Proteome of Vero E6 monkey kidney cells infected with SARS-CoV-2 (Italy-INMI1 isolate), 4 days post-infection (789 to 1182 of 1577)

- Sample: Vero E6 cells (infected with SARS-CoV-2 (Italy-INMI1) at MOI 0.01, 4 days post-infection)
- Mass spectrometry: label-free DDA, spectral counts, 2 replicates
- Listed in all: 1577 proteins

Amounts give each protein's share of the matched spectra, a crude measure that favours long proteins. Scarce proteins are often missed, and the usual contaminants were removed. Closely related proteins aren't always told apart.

- IARS2, Isoleucyl-tRNA synthetase	120 ppm
- ALDH1B1, Aldedh domain-containing protein	120 ppm
- PFDN6, Uncharacterized protein	120 ppm
- ANXA7, Annexin	120 ppm
- MRPS22, Uncharacterized protein	120 ppm
- PDCD5, Uncharacterized protein	120 ppm
- RPS12, 40S ribosomal protein S12	120 ppm
- A0A0D9RTH6, Large ribosomal subunit protein bL19m	120 ppm
- RPS21, 40S ribosomal protein S21	120 ppm
- CARM1, Coactivator-associated arginine methyltransferase 1	120 ppm
- DDX42, DEAD-box helicase 42	120 ppm
- MAPK1, Mitogen-activated protein kinase	120 ppm
- ATP6V1B2, Vacuolar proton pump subunit B	120 ppm
- A0A0D9SD96, Cytochrome c	120 ppm
- TOP2B, DNA topoisomerase 2	120 ppm
- EIF1AY, Eukaryotic translation initiation factor 4C	120 ppm
- ZYX, Zyxin	120 ppm
- AP2A2, AP-2 complex subunit alpha	120 ppm
- SQSTM1, Uncharacterized protein	120 ppm
- CSDE1, Uncharacterized protein	120 ppm
- RNH1, Ribonuclease inhibitor	120 ppm
- EEA1, Uncharacterized protein	120 ppm
- A0A0D9SDL6, 40S ribosomal protein S17	120 ppm
- SEC61A1, SEC61 translocon subunit alpha 1	120 ppm
- ALDH16A1, Aldehyde dehydrogenase family 16 member A1	120 ppm
- H1-10, H15 domain-containing protein	110 ppm
- PRPF6, PRP6 homolog	110 ppm
- ATP2B1, Calcium-transporting ATPase	110 ppm
- UBE2NL, UBC core domain-containing protein	110 ppm
- SEC24C, SEC24 homolog C, COPII coat complex component	110 ppm
- ARHGEF1, Uncharacterized protein	110 ppm
- HAT1, Histone acetyltransferase type B catalytic subunit	110 ppm
- ATXN10, Ataxin-10	110 ppm
- NCAM1, Neural cell adhesion molecule 1	110 ppm
- AFG3L2, AFG3 like matrix AAA peptidase subunit 2	110 ppm
- SRSF6, Uncharacterized protein	110 ppm
- A0A0D9SBZ3, 60S ribosomal protein L6	110 ppm
- CUL1, CULLIN_2 domain-containing protein	110 ppm
- DFFA, CIDE-N domain-containing protein	110 ppm
- MOGS, Uncharacterized protein	110 ppm
- DLD, Dihydrolipoyl dehydrogenase	110 ppm
- ITGAV, Integrin_alpha2 domain-containing protein	110 ppm
- SLC7A5, Uncharacterized protein	110 ppm
- ABCE1, ATP binding cassette subfamily E member 1	110 ppm
- A0A0D9SAC9, 40S ribosomal protein S28	110 ppm
- A0A0D9SAP5, TRASH domain-containing protein	110 ppm
- A0A0D9SC51, Ribosomal protein L32	110 ppm
- BAZ1B, Uncharacterized protein	110 ppm
- GALE, UDP-glucose 4-epimerase	110 ppm
- DCTN2, Uncharacterized protein	110 ppm
- CKAP5, Uncharacterized protein	110 ppm
- A0A0D9S9P8, Thioredoxin	110 ppm
- SRP14, Signal recognition particle 14 kDa protein	110 ppm
- A0A0D9S3C9, Ribosomal protein L19	110 ppm
- TMOD3, Uncharacterized protein	110 ppm
- TXNDC17, Thioredoxin domain-containing protein 17	110 ppm
- RO60, TROVE domain-containing protein	110 ppm
- H3-3B, Histone H3	110 ppm
- A0A0D9R541, LAM_G_DOMAIN domain-containing protein	110 ppm
- RNPEP, Leuk-A4-hydro_C domain-containing protein	110 ppm
- ALDH3A2, Aldehyde dehydrogenase	110 ppm
- PFDN2, Uncharacterized protein	110 ppm
- ACY1, N-acyl-L-amino-acid amidohydrolase	110 ppm
- HADH, Uncharacterized protein	110 ppm
- SPAG9, Sperm associated antigen 9	110 ppm
- DDX1, ATP-dependent RNA helicase DDX1	110 ppm
- EWSR1, EWS RNA binding protein 1	110 ppm
- H1-0, H15 domain-containing protein	110 ppm
- PRPF31, Pre-mRNA-processing factor 31	110 ppm
- EIF2S2, Eukaryotic translation initiation factor 2 subunit beta	110 ppm
- A0A0D9RJH6, Thiolase N-terminal domain-containing protein	110 ppm
- ATAD3A, ATPase family AAA domain containing 3A	110 ppm
- TUBA4A, Tubulin alpha chain	110 ppm
- THOP1, Thimet oligopeptidase 1	110 ppm
- LACTB, Uncharacterized protein	110 ppm
- RAB10, Uncharacterized protein	100 ppm
- RCC2, Regulator of chromosome condensation 2	100 ppm
- TPP2, Tripeptidyl-peptidase 2	100 ppm
- PGD, Phosphogluconate dehydrogenase (NADP(+)-dependent, decarboxylating)	100 ppm
- TMED7, GOLD domain-containing protein	100 ppm
- NANS, AFP-like domain-containing protein	100 ppm
- PLS1, Uncharacterized protein	100 ppm
- RBBP7, WD_REPEATS_REGION domain-containing protein	100 ppm
- PFDN4, Prefoldin subunit 4	100 ppm
- NOP56, NOP56 ribonucleoprotein	100 ppm
- ACADSB, Uncharacterized protein	100 ppm
- TBRG4, RAP domain-containing protein	100 ppm
- BANF1, Uncharacterized protein	100 ppm
- UCK2, Uridine-cytidine kinase	100 ppm
- BTF3, Transcription factor BTF3	100 ppm
- MARS1, Methionine--tRNA ligase, cytoplasmic	99 ppm
- COX4I1, Uncharacterized protein	99 ppm
- TWF1, Uncharacterized protein	99 ppm
- FLII, Uncharacterized protein	99 ppm
- ENO2, 2-phospho-D-glycerate hydro-lyase	99 ppm
- AHSA1, Aha1_N domain-containing protein	99 ppm
- CORO1C, Coronin	99 ppm
- NUDT16, Nudix hydrolase domain-containing protein	99 ppm
- KHDRBS1, KH domain-containing protein	93 ppm
- FKBP1A, Peptidylprolyl isomerase	93 ppm
- OGA, O-GlcNAcase	93 ppm
- TMED4, GOLD domain-containing protein	93 ppm
- GPS1, PCI domain-containing protein	93 ppm
- RTRAF, RNA transcription, translation and transport factor protein	93 ppm
- DNAJC10, DnaJ homolog subfamily C member 10	93 ppm
- NDUFA13, Complex I-B16.6	93 ppm
- RRM2, Ribonucleotide reductase regulatory subunit M2	93 ppm
- PREP, Post-proline cleaving enzyme	93 ppm
- CALU, Calumenin	93 ppm
- NCSTN, Nicastrin	93 ppm
- A0A0D9S815, J domain-containing protein	93 ppm
- MALT1, MALT1 paracaspase	92 ppm
- NCKAP1, Uncharacterized protein	92 ppm
- PRPSAP1, Pribosyltran_N domain-containing protein	92 ppm
- A0A0D9R7V8, 60S ribosomal protein L35a	92 ppm
- BPGM, Phosphoglycerate mutase	92 ppm
- SWAP70, Uncharacterized protein	92 ppm
- TRIP13, Pachytene checkpoint protein 2 homolog	92 ppm
- HSPA4L, Uncharacterized protein	92 ppm
- PIR, Uncharacterized protein	92 ppm
- CCDC124, Uncharacterized protein	92 ppm
- NUP93, Nuclear pore complex protein Nup93	92 ppm
- PGAM5, PGAM family member 5, mitochondrial serine/threonine protein phosphatase	92 ppm
- ACAT1, Acetyl-CoA acetyltransferase 1	92 ppm
- G3BP1, Uncharacterized protein	92 ppm
- A0A0D9SC59, COP9 signalosome complex subunit 8	92 ppm
- ANXA3, Annexin	92 ppm
- DCTPP1, dCTP pyrophosphatase 1	92 ppm
- IKBIP, Uncharacterized protein	92 ppm
- RAB5A, Uncharacterized protein	91 ppm
- HARS2, Histidine--tRNA ligase	91 ppm
- MTREX, Mtr4 exosome RNA helicase	91 ppm
- TOR1AIP2, Uncharacterized protein	87 ppm
- UMPS, OMPdecase	87 ppm
- CA2, Carbonic anhydrase	87 ppm
- QDPR, Uncharacterized protein	86 ppm
- PABPC4, Polyadenylate-binding protein	86 ppm
- ERLIN1, PHB domain-containing protein	86 ppm
- NXN, Nucleoredoxin	86 ppm
- TIMM44, Mitochondrial import inner membrane translocase subunit TIM44	86 ppm
- AP2A1, Alpha_adaptinC2 domain-containing protein	86 ppm
- PPM1G, PPM-type phosphatase domain-containing protein	86 ppm
- UBA2, SUMO-activating enzyme subunit 2	86 ppm
- DIABLO, Diablo homolog, mitochondrial	86 ppm
- DYNC1I2, Dynein cytoplasmic 1 intermediate chain 2	86 ppm
- ABCF2, ATP-binding cassette sub-family F member 2	86 ppm
- NCAPD2, Condensin complex subunit 1	86 ppm
- CYB5R3, NADH-cytochrome b5 reductase	85 ppm
- SLC25A10, Mitochondrial dicarboxylate carrier	85 ppm
- ERAP1, Aminopeptidase	85 ppm
- PCYT2, Uncharacterized protein	85 ppm
- NAT10, RNA cytidine acetyltransferase	85 ppm
- TMED2, Transmembrane p24 trafficking protein 2	85 ppm
- TMEM205, Transmembrane protein 205	85 ppm
- FAM98B, Family with sequence similarity 98 member B	85 ppm
- STIM1, SAM domain-containing protein	85 ppm
- HACD3, Very-long-chain (3R)-3-hydroxyacyl-CoA dehydratase	85 ppm
- TWF2, Uncharacterized protein	85 ppm
- PRDX5, Peroxiredoxin-5	85 ppm
- A0A0D9RS20, Peptidylprolyl isomerase	85 ppm
- DNAAF5, Dynein axonemal assembly factor 5	85 ppm
- PLOD2, Procollagen-lysine 5-dioxygenase	85 ppm
- IDH3A, Isocitrate dehydrogenase	85 ppm
- SF3A3, Splicing factor 3a subunit 3	85 ppm
- IPO9, Importin N-terminal domain-containing protein	85 ppm
- LUC7L3, Uncharacterized protein	85 ppm
- DAP3, Death associated protein 3	85 ppm
- RBM25, Uncharacterized protein	84 ppm
- ILK, Integrin-linked protein kinase	84 ppm
- ISYNA1, Inositol-3-phosphate synthase 1	84 ppm
- TSR1, Bms1-type G domain-containing protein	84 ppm
- MAPRE1, APC-binding protein EB1	84 ppm
- A0A0D9SAS8, Small ubiquitin-related modifier	84 ppm
- PPP2R1B, Protein phosphatase 2 scaffold subunit Abeta	80 ppm
- SLIRP, RRM domain-containing protein	79 ppm
- RHEB, Ras homolog, mTORC1 binding	79 ppm
- PITPNB, Phosphatidylinositol transfer protein beta	79 ppm
- MOB1B, Uncharacterized protein	79 ppm
- COPS2, COP9 signalosome complex subunit 2	79 ppm
- A0A0D9SE10, WD40 repeat-containing protein SMU1	79 ppm
- MRPS26, Uncharacterized protein	79 ppm
- QKI, Protein quaking	79 ppm
- RALB, Small monomeric GTPase	78 ppm
- GBE1, 1,4-alpha-glucan branching enzyme	78 ppm
- RAB21, Ras-related protein Rab-21	78 ppm
- ALDH7A1, Aldehyde dehydrogenase 7 family member A1	78 ppm
- SEC11A, Signal peptidase complex catalytic subunit SEC11	78 ppm
- IPO4, Importin 4	78 ppm
- POGLUT3, CAP10 domain-containing protein	78 ppm
- NUP155, Nucleoporin 155	78 ppm
- CNPY2, Saposin B-type domain-containing protein	78 ppm
- COPS6, COP9 signalosome complex subunit 6	78 ppm
- ERO1A, Uncharacterized protein	78 ppm
- DDX18, Isoform of A0A0D9RVB5, RNA helicase	78 ppm
- PYGB, Alpha-1,4 glucan phosphorylase	78 ppm
- G3BP2, Uncharacterized protein	77 ppm
- FSCN1, Fascin	77 ppm
- IGF2BP3, Insulin like growth factor 2 mRNA binding protein 3	77 ppm
- ZC3H15, Zinc finger CCCH domain-containing protein 15	77 ppm
- HNRNPDL, Uncharacterized protein	77 ppm
- FTL, Ferritin	77 ppm
- HSD17B12, Uncharacterized protein	77 ppm
- A0A0D9S9U1, 60S ribosomal protein L7a	77 ppm
- CTNND1, Uncharacterized protein	77 ppm
- A0A0D9R1U5, Prohibitin	77 ppm
- PRKAR2A, Uncharacterized protein	77 ppm
- CAPZB, F-actin-capping protein subunit beta	77 ppm
- NOP2, SAM_MT_RSMB_NOP domain-containing protein	76 ppm
- RAB6B, Uncharacterized protein	74 ppm, seen in 1 of 2
- A0A0D9S3R7, 60S ribosomal protein L13a	74 ppm, seen in 1 of 2
- A0A0D9R7V4, Ig-like domain-containing protein	73 ppm
- MYH11, Uncharacterized protein	73 ppm
- HLA-E, Ig-like domain-containing protein	72 ppm
- STAT3, Signal transducer and activator of transcription	72 ppm
- USP9X, Ubiquitinyl hydrolase 1	72 ppm
- GLRX3, Glutaredoxin 3	72 ppm
- A0A0D9R1R4, TRASH domain-containing protein	72 ppm
- GMPPB, NTP_transferase domain-containing protein	72 ppm
- GNA11, G protein subunit alpha 11	72 ppm
- ATP1B1, Sodium/potassium-transporting ATPase subunit beta	71 ppm
- EIF3G, Eukaryotic translation initiation factor 3 subunit G	71 ppm
- CISD2, ZnF_CDGSH domain-containing protein	71 ppm
- YKT6, Uncharacterized protein	71 ppm
- SDF2L1, Stromal cell derived factor 2 like 1	71 ppm
- RCN2, Reticulocalbin 2	71 ppm
- GLOD4, Glyoxalase domain-containing protein 4	71 ppm
- ABCC4, Uncharacterized protein	71 ppm
- MRPL4, Uncharacterized protein	71 ppm
- ATL3, GB1/RHD3-type G domain-containing protein	71 ppm
- FAF2, UBX domain-containing protein	71 ppm
- PTRH2, Aminoacyl-tRNA hydrolase	71 ppm
- ARPC5, Actin-related protein 2/3 complex subunit 5	71 ppm
- MRPL40, Uncharacterized protein	71 ppm
- SMARCA5, Uncharacterized protein	71 ppm
- DRG2, Uncharacterized protein	71 ppm
- RDH11, Uncharacterized protein	71 ppm
- NUDT21, Cleavage and polyadenylation specificity factor subunit 5	71 ppm
- BAG3, Uncharacterized protein	71 ppm
- SYAP1, BSD domain-containing protein	71 ppm
- COX5B, Cytochrome c oxidase subunit 5B	71 ppm
- DHX30, RNA helicase	71 ppm
- COPZ1, Coatomer subunit zeta	71 ppm
- SMARCA1, Uncharacterized protein	71 ppm
- AASDHPPT, 4'-phosphopantetheinyl transferase	71 ppm
- GEMIN5, WD_REPEATS_REGION domain-containing protein	71 ppm
- CPNE3, Uncharacterized protein	71 ppm
- DNAJA1, DnaJ heat shock protein family (Hsp40) member A1	71 ppm
- CPSF6, Cleavage and polyadenylation specificity factor subunit 6	71 ppm
- CLTB, Clathrin light chain	71 ppm
- CSRP1, Uncharacterized protein	70 ppm
- CDH17, Uncharacterized protein	70 ppm
- TMEM43, Uncharacterized protein	70 ppm
- S100A1, Protein S100	70 ppm
- OPA1, Dynamin-like 120 kDa protein, form S1	69 ppm
- TST, Sulfurtransferase	65 ppm
- RANGAP1, RanGAP1_C domain-containing protein	65 ppm
- ESD, S-formylglutathione hydrolase	65 ppm
- FERMT2, Fermitin family member 2	65 ppm
- RAP1B, Uncharacterized protein	65 ppm
- PPP2CB, Serine/threonine-protein phosphatase	64 ppm
- TFG, PB1 domain-containing protein	64 ppm
- IDH3B, Isocitrate dehydrogenase	64 ppm
- LANCL2, Uncharacterized protein	64 ppm
- A0A0D9SC62, 40S ribosomal protein S23	64 ppm
- NUTF2, NTF2 domain-containing protein	64 ppm
- RSL1D1, Ribosomal L1 domain containing 1	64 ppm
- SHMT1, Serine hydroxymethyltransferase	64 ppm
- XRN2, 5'-3' exoribonuclease	64 ppm
- SNX1, Sorting nexin-1	64 ppm
- NAE1, NEDD8-activating enzyme E1 regulatory subunit	64 ppm
- AK1, Adenylate kinase isoenzyme 1	64 ppm
- CAT, Catalase	64 ppm
- NSFL1C, NSFL1 cofactor p47	64 ppm
- A0A0D9RX45, Ras-related protein Rab	64 ppm
- EIF3M, Eukaryotic translation initiation factor 3 subunit M	64 ppm
- TFAM, Uncharacterized protein	64 ppm
- DNAJC13, J domain-containing protein	64 ppm
- CHORDC1, Uncharacterized protein	64 ppm
- SRPRA, SRP54 domain-containing protein	64 ppm
- PC, Pyruvate carboxylase	64 ppm
- EIF4G2, Eukaryotic translation initiation factor 4 gamma 2	64 ppm
- SCIN, Adseverin	64 ppm
- EEF1E1, GST C-terminal domain-containing protein	64 ppm
- CUL2, CULLIN_2 domain-containing protein	64 ppm
- PNPT1, Polynucleotide phosphorylase 1	64 ppm
- DSP, SH3 domain-containing protein	64 ppm
- HNRNPH2, Uncharacterized protein	64 ppm
- PUS1, PseudoU_synth_1 domain-containing protein	64 ppm
- PCCB, Propionyl-CoA carboxylase subunit beta	64 ppm
- EHD1, Uncharacterized protein	64 ppm
- DNAJA3, DnaJ heat shock protein family (Hsp40) member A3	64 ppm
- RAP1A, Uncharacterized protein	63 ppm
- A0A0D9QZR7, DnaJ homolog subfamily A member 2	63 ppm
- GNAS, Guanine nucleotide-binding protein G(s) subunit alpha	63 ppm
- CNN3, Calponin	63 ppm
- UBQLN2, Uncharacterized protein	63 ppm
- CHMP6, Uncharacterized protein	63 ppm
- AACS, Acetoacetyl-CoA synthetase	63 ppm
- HP1BP3, Heterochromatin protein 1-binding protein 3	63 ppm
- A0A0D9RQG6, Argininosuccinate synthase	63 ppm
- NIBAN2, PH domain-containing protein	63 ppm
- CBS, Cystathionine beta-synthase	63 ppm
- CNOT1, Uncharacterized protein	63 ppm
- A0A0D9S9P4, Elongation factor 1-beta	63 ppm
- SERPINB6, SERPIN domain-containing protein	63 ppm
- PPM1F, PPM-type phosphatase domain-containing protein	63 ppm
- AP1M1, AP-1 complex subunit mu-1	63 ppm
- BOP1, Ribosome biogenesis protein BOP1	62 ppm
- A0A0D9S9A8, Small ribosomal subunit protein eS17	59 ppm, seen in 1 of 2
- LRP1, Uncharacterized protein	58 ppm
- NIF3L1, NIF3-like protein 1	58 ppm
- B3GAT3, Galactosylgalactosylxylosylprotein 3-beta-glucuronosyltransferase	58 ppm
- GNL1, CP-type G domain-containing protein	58 ppm
- GIGYF2, GYF domain-containing protein	58 ppm
- MSH2, DNA mismatch repair protein	58 ppm
- PGRMC2, Cytochrome b5 heme-binding domain-containing protein	58 ppm
- KYAT3, Cysteine-S-conjugate beta-lyase 2	58 ppm
- ZC3HAV1L, HTH_53 domain-containing protein	58 ppm
- ME2, Malic enzyme	58 ppm
- HDAC2, Histone deacetylase 2	58 ppm
- PPIH, Peptidyl-prolyl cis-trans isomerase	57 ppm
- NRBP1, Protein kinase domain-containing protein	57 ppm
- LRPAP1, Uncharacterized protein	57 ppm
- RPL10L, Ribosomal_L16 domain-containing protein	57 ppm
- SEPTIN10, Septin-type G domain-containing protein	57 ppm
- GSS, Glutathione synthetase	57 ppm
- TNKS1BP1, Tankyrase 1 binding protein 1	57 ppm
- RBM39, RNA binding motif protein 39	57 ppm
- XPO7, Exportin 7	57 ppm
- PLS3, Uncharacterized protein	57 ppm
- UGP2, UTP--glucose-1-phosphate uridylyltransferase	57 ppm
- EPB41L3, Erythrocyte membrane protein band 4.1 like 3	57 ppm
- GRPEL1, GrpE protein homolog	57 ppm
- NNT, Proton-translocating NAD(P)(+) transhydrogenase	57 ppm
- DDX56, RNA helicase	57 ppm
- A0A0D9R933, Epiplakin	56 ppm
- CAVIN1, Uncharacterized protein	56 ppm
- A0A0D9SDK6, Annexin	56 ppm
- HM13, Uncharacterized protein	56 ppm
- ECHDC1, Ethylmalonyl-CoA decarboxylase 1	56 ppm
- APEH, Acyl-peptide hydrolase	56 ppm
- DNAJC7, DnaJ heat shock protein family (Hsp40) member C7	56 ppm
- CPNE1, C2 domain-containing protein	56 ppm
- SSR1, Signal sequence receptor subunit alpha	56 ppm
- SF1, Splicing factor 1	56 ppm
- AGK, Acylglycerol kinase	56 ppm
- CTBP2, C-terminal-binding protein 2	56 ppm
- NDUFS1, Complex I-75kD	56 ppm
- CPSF1, Uncharacterized protein	56 ppm
- USP7, Ubiquitin carboxyl-terminal hydrolase 7	56 ppm
- GSDMD, Gasdermin D	56 ppm
- KIFBP, KIF-binding protein	56 ppm
- MSH6, DNA mismatch repair protein	56 ppm
- ARL1, Uncharacterized protein	56 ppm
- A0A0D9QX21, Large ribosomal subunit protein uL1m	56 ppm
- GNS, N-acetylglucosamine-6-sulfatase	56 ppm
- SKP1, S-phase kinase-associated protein 1	56 ppm
- NUP54, Uncharacterized protein	56 ppm
- ADH5, S-(hydroxymethyl)glutathione dehydrogenase	56 ppm
- NDUFA5, Complex I subunit B13	56 ppm
- AP1B1, AP complex subunit beta	56 ppm
- PLOD1, Procollagen-lysine,2-oxoglutarate 5-dioxygenase 1	56 ppm
- ASL, Argininosuccinate lyase	56 ppm
- MAGOH, Uncharacterized protein	55 ppm
- H2BC11, Histone H2B	55 ppm, seen in 1 of 2
- A0A0D9S9N5, 40S ribosomal protein S2	52 ppm, seen in 1 of 2
- A0A0D9SB67, Ribosomal_L18e/L15P domain-containing protein	52 ppm, seen in 1 of 2
- A0A0D9S0B5, Beta-glucuronidase	51 ppm
- SMS, PABS domain-containing protein	51 ppm
- TPBG, Uncharacterized protein	51 ppm
- PPIF, Peptidyl-prolyl cis-trans isomerase	51 ppm
- PDCD10, Uncharacterized protein	51 ppm
- A0A0D9R7L9, RRM domain-containing protein	50 ppm
- CPSF3, Cleavage and polyadenylation specific factor 3	50 ppm
- PPP1CB, Serine/threonine-protein phosphatase	50 ppm
- LAMB1, Uncharacterized protein	50 ppm
- NAA25, TPR_REGION domain-containing protein	50 ppm
- SUCLG1, Succinate--CoA ligase	50 ppm
- BCAP31, B-cell receptor-associated protein	50 ppm
- SUN2, SUN domain-containing protein	50 ppm
- BYSL, Uncharacterized protein	50 ppm
- PGP, Uncharacterized protein	50 ppm
- ARL2, Uncharacterized protein	50 ppm
- FAM120A, Uncharacterized protein	50 ppm
- DDX23, RNA helicase	50 ppm
- INF2, Uncharacterized protein	50 ppm
- MRE11, Double-strand break repair protein	50 ppm
- A0A0D9SCB8, KOW domain-containing protein	50 ppm
- COX5A, Cytochrome c oxidase polypeptide Va	50 ppm
- RAD50, Zinc-hook domain-containing protein	50 ppm
- MRPL48, Ribosomal_S10 domain-containing protein	50 ppm
- UROD, Uroporphyrinogen decarboxylase	50 ppm
- EXOSC2, Ribosomal RNA-processing protein 4	50 ppm
- PTPN23, Uncharacterized protein	50 ppm